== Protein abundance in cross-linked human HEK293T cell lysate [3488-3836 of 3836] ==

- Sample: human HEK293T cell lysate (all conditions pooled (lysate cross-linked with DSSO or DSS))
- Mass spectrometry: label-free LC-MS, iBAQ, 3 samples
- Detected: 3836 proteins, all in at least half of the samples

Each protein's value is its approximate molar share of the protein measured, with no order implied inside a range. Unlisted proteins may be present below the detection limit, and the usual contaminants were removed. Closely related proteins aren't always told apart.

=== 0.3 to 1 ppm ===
ABL2; ABLIM1; ABR; AFF4; AHNAK; AJUBA; AKAP13; ALS2; ANAPC2; ANK3; ANKRD44; ANKRD50; ANLN; AP4E1; AP5B1; APC; APPBP2; APPL2; ARHGAP5; ARHGEF10; ARHGEF12; ARNT; ASB1; ASTE1; ATG2B; ATRX; AXIN1; B3GNTL1; BCL9; BECN1.
BLM; BRIP1; BUB1; CAMSAP2; CARD8; CASK; CCDC9; CDAN1; CDC42BPA; CDK16; CDK5RAP3; CENPE; CENPF; CEP131; CEP290; CHD8; CHKB; CLSPN; CMAS; CPS1; CWF19L2; DDX59; DENND4C; DGCR8; DHX34; DIP2B; DLST; DMD; EAF1; EHBP1.
EIF2AK1; EIF2AK4; ERCC3; FANCA; FBXL19; FBXO46; FBXO9; FCSK; FHIP2A; FIG4; FLCN; FNBP4; FNDC3A; FOCAD; GDAP2; GIT2; GNA13; GOLGA4; GOLGB1; GPATCH8; GRAMD1A; GSE1; GTF2H3; HEATR5A; HELB; HERC1; IBTK; IFT140; IPO13; ITFG2.
ITGAV; KATNAL1; KDM3A; KHNYN; KIAA0586; KIF13B; KIF14; KIF15; KLC3; KLHDC3; KLHL22; KLHL9; KLRG2; LAMB1; LAMC1; LARP1B; LIN37; LUZP1; MADD; MAML1; MAP2K3; MARK1; MCAM; MCC; MDC1; MED24; MGRN1/RNF157; MICAL1; MICAL3; MINK1.
MOCOS; MORC2; MPRIP; MTA3; MTMR12; MTMR14; MTMR2; MYO9B; NBEA; NBEAL2; NCK2; NCOA5; NCOA7; NCOR1; NEK1; NEK4; NES; NET1; NFXL1; NGLY1; NHSL1; NID1; NKTR; NPC1; NT5DC2; ODAD2; OSBPL8; PABPC4L; PALD1; PAPOLG.
PCIF1; PDE7A; PEX1; PGGHG; PHB1; PHIP; PIK3R2; PITRM1; PJA1; POGLUT2; POM121C/POM121B/POM121; PPP1R13B; PPP1R3D; PPP2R3A; PRKG1; PROSER1; PRR14L; PTPN14; PUS10; R3HDM1/ARPP21; R3HDM2; RAB11FIP1/RAB11FIP2; RADIL; RALGAPA1; RALGAPB; RAPGEF1; RAPGEF6; RASAL2; RB1; RBBP6.
RBCK1; RBL1; RBM41; RC3H2; RNASEL; RNF220; RNF31; RRP36; SCLT1; SECISBP2; SEPSECS; SESN3; SLAIN2; SLC12A2; SLC30A7; SLIT2; SMARCC1; SMARCD2; SMYD4; SNAP47; SNAPC4; SNX33; SNX8; SORBS3; SPATA2; SPEN; SPICE1; SSH3; STK11IP; SYN1.
TACC1; TAF1C; TANGO6; TAOK2; TBC1D2B; TCF20; THEM6; TLK2; TMEM259; TOPBP1; TOR1AIP1; TRIM32; TRIM68; TRPT1; TTC28; TTF2; UFL1; ULK3; UNC13B; USP32/USP6; USP34; USP48; UTP20; VPS13A; VPS13C; VPS52; WASHC2A/WASHC2C; WDR33; WDR47; WDR81.
ZBTB11; ZC3H7B; ZMYM1; ZNF316; ZNF579; ZNF620; ZNF638; ZNF689.

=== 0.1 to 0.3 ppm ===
AASDH; ABCA13; ADGRL2; ADSS1; AKAP11; ANK2; AP5Z1; ARHGAP10; ATG2A; BBS9; CARD14; CCHCR1; CCN1; CEP192; CEP350; CHD5/CHD3; CUL7; DENND4A; DMXL1; DOCK11; DST; EGFR; EHD2; ERBIN; EVI5L; EXO1; FBH1; FBN2; FRYL.
GLI3/GLI2; HECTD4; IDH2; INPP5F; INTS4; KCTD3; KDM4C; KIF18A; KIF3C; KLHL13; KLHL42; KNL1; LIMK1; LNPEP; LRP1; MALT1; MPP2; MSH3; MTHFD1L; MTMR3; NCOA2; PALS1; PDE4D; PKP4; PNPLA6; RANBP17; ROBO1; SACS; SBF2.
SLMAP; SMARCAL1; SPECC1; STIM2; STXBP3; SYNE2; TANC1; TAX1BP1; TLN2; TRIP11; TRRAP; TSC1; TTC7B; URB1; USP33; USP38; USP54; UTRN; VPS13B; VPS41; VPS8; WDR7; YLPM1; ZNF746.

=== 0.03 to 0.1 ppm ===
ANKRD26; ARHGAP21; BLTP3A; CDK5RAP2; DDX31; FREM2; GREB1L; KIDINS220; MAP4K3; N4BP2; NT5C3A; OGDH; PHLDB1; PIKFYVE; PTPN13; RNF213; SPG11; TEP1; TRIO.